== Sus scrofa ROCK1 (Rho-associated protein kinase) ==

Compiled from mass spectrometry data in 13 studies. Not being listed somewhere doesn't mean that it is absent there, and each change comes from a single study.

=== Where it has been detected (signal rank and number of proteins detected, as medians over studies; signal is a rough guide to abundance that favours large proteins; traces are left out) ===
endometrium: #680 of 5100 (1 study)
pituitary gland: #1200 of 6400 (1 study)
left atrium: #1200 of 5200 (1 study)
right atrium: #1300 of 5200 (1 study)
left ventricle: #1400 of 5000 (1 study)
right ventricle: #1400 of 5000 (1 study)
anterior pituitary cells: #1700 of 6400 (1 study)
lung: #1700 of 4600 (1 study)
pancreatic ductal organoids: #2400 of 8300 (1 study)
lung lower lobe: #1900 of 3200 (1 study)
lung: #2600 of 6100 (1 study)
heart left ventricle: #2100 of 3500 (1 study)
lung upper lobe: #1900 of 2900 (1 study)
stomach pylorus: #2100 of 3000 (1 study)
liver: #3100 of 5600 (1 study)
granulosa cells: #3000 of 4300 (1 study)
pancreas: #3900 of 6000 (1 study)